Protein abundance in human K562 leukemia cells with the SNORD127 snoRNA gene inactivated, untreated (1 to 330 of 3963)

K562 is a chronic myeloid leukemia cell line with erythroid features that can be pushed toward other blood lineages. Here the gene for SNORD127, a box C/D small nucleolar RNA, was inactivated, and the cells served as a control line in a study centred on another snoRNA, SNORD91A. Box C/D snoRNAs guide 2'-O-methylation of ribosomal and other RNAs. These cells were grown without any differentiation stimulus.

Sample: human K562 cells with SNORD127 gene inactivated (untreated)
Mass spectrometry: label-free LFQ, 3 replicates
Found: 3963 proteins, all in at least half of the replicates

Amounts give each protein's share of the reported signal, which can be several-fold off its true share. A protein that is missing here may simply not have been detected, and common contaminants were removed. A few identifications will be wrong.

ACTB [P60709]: 2.3%; H2BC9/H2BC18 [Q93079]: 2.2%; H2AC20/H2AC18 [Q16777]: 2%; EEF1A1/EEF1A1P5 [P68104]: 1.8%; HSP90AB1 [P08238]: 1.5%; TUBA1B [P68363]: 1.3%; GAPDH [P04406]: 1.2%; ENO1 [P06733]: 1%; H3C15 [Q71DI3]: 0.99%; TUBB [P07437]: 0.85%; TUBB4B [P68371]: 0.84%; PPIA [P62937]: 0.81%; H4C1 [P62805]: 0.81%; HSPA8 [P11142]: 0.8%; RPS27A/UBA52 [P62979]: 0.76%; PRDX1 [Q06830]: 0.76%; HSPA6 [P17066]: 0.75%; HNRNPA2B1 [P22626]: 0.7%.
CSE1L [P55060]: 0.7%; H1-4 [P10412]: 0.68%; PFN1 [P07737]: 0.57%; ALDOA [P04075]: 0.54%; GSTP1 [P09211]: 0.51%; MDH2 [P40926]: 0.51%; CLIC1 [O00299]: 0.48%; HNRNPK [P61978]: 0.44%; HNRNPA1 [P09651]: 0.43%; H2BC17 [P23527]: 0.4%; HNRNPU [Q00839]: 0.39%; NME2 [P22392]: 0.38%; HNRNPD [Q14103]: 0.38%; LDHB [P07195]: 0.36%; RAN [P62826]: 0.36%; HNRNPC [B4DY08]: 0.35%; HSP90AA1 [P07900]: 0.35%; LDHA [P00338]: 0.35%.
NPM1 [P06748]: 0.33%; EEF2 [P13639]: 0.33%; PGK1 [P00558]: 0.32%; RPL18 [Q07020]: 0.31%; HSPD1 [P10809]: 0.31%; VDAC2 [P45880]: 0.31%; TPI1 [P60174]: 0.31%; HSPA1B/HSPA1A [P0DMV9]: 0.29%; RPL22 [P35268]: 0.29%; SLC25A5 [P05141]: 0.28%; RPLP0/RPLP0P6 [P05388]: 0.25%; RPS6 [P62753]: 0.24%; SOD1 [P00441]: 0.24%; RPS8 [P62241]: 0.24%; SET [Q01105]: 0.24%; CCT4 [P50991]: 0.24%; RPL7 [P18124]: 0.24%; EIF4A1 [P60842]: 0.23%.
CFL1 [P23528]: 0.23%; RPSA/RPSA2 [P08865]: 0.23%; RPL29 [P47914]: 0.22%; EEF1G [P26641]: 0.22%; PSMD11 [O00231]: 0.22%; FLOT1 [O75955]: 0.22%; SFPQ [P23246]: 0.22%; HNRNPH1 [P31943]: 0.22%; HSPA9 [P38646]: 0.22%; HSP90AB2P [Q58FF8]: 0.21%; RPL4 [P36578]: 0.21%; HNRNPA0 [Q13151]: 0.21%; H1-2 [P16403]: 0.21%; CCT8 [P50990]: 0.2%; HSPE1 [P61604]: 0.2%; VDAC1 [P21796]: 0.2%; RPL27A [P46776]: 0.19%; RPL24 [P83731]: 0.19%.
FASN [P49327]: 0.19%; RPS20 [P60866]: 0.19%; RPL6 [Q02878]: 0.19%; ATP5F1A [P25705]: 0.19%; NCL [P19338]: 0.19%; RPL11 [P62913]: 0.18%; SLC25A3 [Q00325]: 0.18%; RPL5 [P46777]: 0.18%; PKM [P14618]: 0.18%; HNRNPAB [Q99729]: 0.18%; RPS2 [P15880]: 0.18%; VIM [P08670]: 0.17%; PCBP1 [Q15365]: 0.17%; RPL8 [P62917]: 0.17%; RACK1 [P63244]: 0.17%; RPS23 [P62266]: 0.17%; FSCN1 [Q16658]: 0.16%; ATP5F1B [P06576]: 0.16%.
NAP1L1 [P55209]: 0.16%; EIF5A/EIF5AL1 [P63241]: 0.16%; PCBP2 [Q15366]: 0.16%; HNRNPM [P52272]: 0.16%; HSPA5 [P11021]: 0.16%; RPS14 [P62263]: 0.15%; SNRPD1 [P62314]: 0.15%; PTBP1 [P26599]: 0.15%; RPL12 [P30050]: 0.15%; RPL3 [P39023]: 0.15%; HSPB1 [P04792]: 0.15%; BLVRB [P30043]: 0.15%; SRSF3 [P84103]: 0.15%; RPL31 [P62899]: 0.15%; HMGB1 [P09429]: 0.15%; DDX5 [P17844]: 0.15%; KRT8 [P05787]: 0.15%; HNRNPA3 [P51991]: 0.15%.
RPS3 [P23396]: 0.15%; RPL14 [P50914]: 0.15%; RPL23 [P62829]: 0.15%; RPS4X [P62701]: 0.14%; H3-7 [Q5TEC6]: 0.14%; YWHAZ [P63104]: 0.14%; RPL15 [P61313]: 0.14%; RPS13 [P62277]: 0.14%; PA2G4 [Q9UQ80]: 0.14%; SRSF2 [Q01130]: 0.14%; RBMX [P38159]: 0.14%; TXN [P10599]: 0.14%; HSP90B1 [P14625]: 0.14%; SUB1 [P53999]: 0.13%; RPL39P5/RPL39 [Q59GN2]: 0.13%; PEBP1 [P30086]: 0.13%; RPS9 [P46781]: 0.13%; DDX21 [Q9NR30]: 0.13%.
TUFM [P49411]: 0.13%; GPI [P06744]: 0.13%; SYNCRIP [O60506]: 0.13%; RPL27 [P61353]: 0.13%; RPL7A [P62424]: 0.13%; PGD [P52209]: 0.13%; CCT7 [Q99832]: 0.13%; MSN [P26038]: 0.13%; NME1 [P15531]: 0.12%; AHCY [P23526]: 0.12%; PRDX2 [P32119]: 0.12%; PPIB [P23284]: 0.12%; RPL19 [P84098]: 0.12%; PDIA3 [P30101]: 0.12%; CALR [P27797]: 0.12%; RPL21 [P46778]: 0.12%; GDI2 [P50395]: 0.12%; NACA [E9PAV3]: 0.12%.
XRCC5 [P13010]: 0.12%; ACTG1 [P63261]: 0.12%; TKT [P29401]: 0.12%; RAB6A [P20340]: 0.12%; CCT3 [P49368]: 0.12%; YBX1 [P67809]: 0.11%; GART [P22102]: 0.11%; FUS [P35637]: 0.11%; RPL13 [P26373]: 0.11%; RPS25 [P62851]: 0.11%; H1-5 [P16401]: 0.11%; RANBP1 [P43487]: 0.11%; CCT2 [P78371]: 0.11%; WARS1 [P23381]: 0.11%; PAICS [P22234]: 0.11%; RPL18A [Q02543]: 0.11%; PRDX6 [P30041]: 0.11%; PARK7 [Q99497]: 0.11%.
RPL13A [P40429]: 0.11%; SERBP1 [Q8NC51]: 0.11%; DDX39B [Q13838]: 0.11%; ANXA1 [P04083]: 0.11%; PPA1 [Q15181]: 0.11%; SUMO2 [P61956]: 0.11%; RPS16 [P62249]: 0.11%; RPS18 [P62269]: 0.11%; FAU [P62861]: 0.11%; CKB [P12277]: 0.11%; SRSF6 [Q13247]: 0.11%; AASDHPPT [Q9NRN7]: 0.1%; KRT18 [P05783]: 0.1%; CCT6A [P40227]: 0.1%; EEF1B2 [P24534]: 0.1%; PSMA6 [P60900]: 0.1%; TCP1 [P17987]: 0.1%; RPL23A [P62750]: 0.1%.
RPS15A [P62244]: 0.1%; DHX9 [Q08211]: 0.1%; RPS27 [P42677]: 0.099%; HNRNPL [P14866]: 0.098%; CAP1 [Q01518]: 0.097%; NASP [P49321]: 0.097%; KPNB1 [Q14974]: 0.097%; WDHD1 [O75717]: 0.096%; CLTC [Q00610]: 0.096%; RPS11 [P62280]: 0.094%; CANX [P27824]: 0.094%; RPS24 [P62847]: 0.094%; HNRNPR [O43390]: 0.094%; MDH1 [P40925]: 0.093%; CACYBP [Q9HB71]: 0.093%; TALDO1 [P37837]: 0.092%; HNRNPF [P52597]: 0.092%; PSMA5 [P28066]: 0.092%.
C1QBP [Q07021]: 0.092%; FH [P07954]: 0.092%; TUBA1C [Q9BQE3]: 0.091%; RAB1A [P62820]: 0.091%; RPS7 [P62081]: 0.09%; SRSF7 [Q16629]: 0.09%; HNRNPH3 [P31942]: 0.089%; ARHGDIA [P52565]: 0.089%; H2AZ2/H2AZ1 [Q71UI9]: 0.089%; RPL35 [P42766]: 0.089%; LMNB1 [P20700]: 0.088%; PGAM1 [P18669]: 0.088%; PCNA [P12004]: 0.088%; RPS3A [P61247]: 0.088%; U2AF1/U2AF1L4 [Q01081]: 0.087%; RPS28 [P62857]: 0.087%; PABPC1 [P11940]: 0.087%; SSBP1 [Q04837]: 0.086%.
SRSF1 [Q07955]: 0.086%; RPS12 [P25398]: 0.086%; EIF2S3/EIF2S3B [P41091]: 0.085%; MATR3 [P43243]: 0.084%; PTGES3 [Q15185]: 0.084%; ACLY [P53396]: 0.083%; RPLP1 [P05386]: 0.083%; RPL9 [P32969]: 0.083%; SNRPD3 [P62318]: 0.081%; ANP32B [Q92688]: 0.081%; TUBB8/TUBB8B [Q3ZCM7]: 0.08%; KHDRBS1 [Q07666]: 0.08%; RBBP4 [Q09028]: 0.079%; LGALS1 [P09382]: 0.078%; TMPO [P42166]: 0.078%; PRPF8 [Q6P2Q9]: 0.077%; U2AF2 [P26368]: 0.076%; SND1 [Q7KZF4]: 0.075%.
CCT5 [P48643]: 0.075%; TRAP1 [Q12931]: 0.075%; VDAC3 [Q9Y277]: 0.074%; PDIA6 [Q15084]: 0.074%; ELAVL1 [Q15717]: 0.073%; UBE2L3 [P68036]: 0.073%; RPL17 [P18621]: 0.073%; MACROH2A1 [O75367]: 0.073%; ADH5 [P11766]: 0.073%; STIP1 [P31948]: 0.073%; PARP1 [P09874]: 0.072%; TRIM28 [Q13263]: 0.072%; KHSRP [Q92945]: 0.072%; VCP [P55072]: 0.072%; GANAB [Q14697]: 0.072%; TFRC [P02786]: 0.072%; BAZ1A [Q9NRL2]: 0.072%; CDK1 [P06493]: 0.071%.
PHB2 [Q99623]: 0.071%; RAP1B/RAP1BL [P61224]: 0.071%; HSPA4 [P34932]: 0.07%; RPS26/RPS26P11 [P62854]: 0.07%; EIF4H [Q15056]: 0.07%; ASNS [P08243]: 0.069%; IGF2BP1 [Q9NZI8]: 0.069%; PSMB1 [P20618]: 0.069%; RPS17 [P08708]: 0.068%; SLC1A5 [Q15758]: 0.068%; ILF3 [Q12906]: 0.068%; HNRNPDL [O14979]: 0.068%; HSD17B10 [Q99714]: 0.068%; CAPZA1 [P52907]: 0.068%; RPL28 [P46779]: 0.067%; TARS1 [P26639]: 0.067%; LMNA [P02545]: 0.067%; CRKL [P46109]: 0.067%.
HMGB2 [P26583]: 0.066%; ATIC [P31939]: 0.066%; ACTN4 [O43707]: 0.066%; FBL [P22087]: 0.066%; LCP1 [P13796]: 0.066%; VARS1 [P26640]: 0.065%; EIF6 [P56537]: 0.065%; TMEM14C [Q9P0S9]: 0.065%; PSMA3 [P25788]: 0.065%; RPL10A [P62906]: 0.065%; NONO [Q15233]: 0.064%; FLNA [P21333]: 0.063%; NUP205 [Q92621]: 0.062%; RCC2 [Q9P258]: 0.062%; ILF2 [Q12905]: 0.062%; G6PD [P11413]: 0.062%; RBBP7 [Q16576]: 0.061%; EIF4B [P23588]: 0.061%.
RPS19 [P39019]: 0.06%; VPS16 [Q9H269]: 0.06%; PSMB6 [P28072]: 0.06%; BTF3 [P20290]: 0.06%; PSMB5 [P28074]: 0.059%; FUBP1 [Q96AE4]: 0.058%; UBA1 [P22314]: 0.058%; PSMA2 [P25787]: 0.058%; GMPS [P49915]: 0.058%; NAMPT [P43490]: 0.057%; PDCD6IP [Q8WUM4]: 0.057%; DARS1 [P14868]: 0.057%; USP14 [P54578]: 0.057%; CAPRIN1 [Q14444]: 0.057%; CS [O75390]: 0.057%; IPO5 [O00410]: 0.056%; CLNS1A [P54105]: 0.056%; AARS1 [P49588]: 0.056%.
RPS5 [P46782]: 0.056%; PRKDC [P78527]: 0.056%; SLC25A6 [P12236]: 0.056%; PSMB3 [P49720]: 0.056%; ANP32A [P39687]: 0.055%; RPL37A [P61513]: 0.055%; MCM7 [P33993]: 0.055%; NUDC [Q9Y266]: 0.055%; EIF2A [Q9BY44]: 0.054%; RPL26 [P61254]: 0.054%; ALYREF [Q86V81]: 0.054%; GARS1 [P41250]: 0.054%; AHSA1 [O95433]: 0.054%; IMPDH2 [P12268]: 0.054%; PSMD2 [Q13200]: 0.054%; SSB [P05455]: 0.054%; DEK [P35659]: 0.054%; KPNA2 [P52292]: 0.054%.
PICALM [Q13492]: 0.053%; RUVBL1 [Q9Y265]: 0.053%; ARF1/ARF3 [P84077]: 0.053%; P4HB [P07237]: 0.053%; XRCC6 [P12956]: 0.053%; RPL10 [P27635]: 0.052%.

The most abundant proteins are those expected of a proliferating cell: cytoplasmic actin, core histones, elongation factor 1-alpha, HSP90, tubulins and glycolytic enzymes such as GAPDH, enolase and aldolase.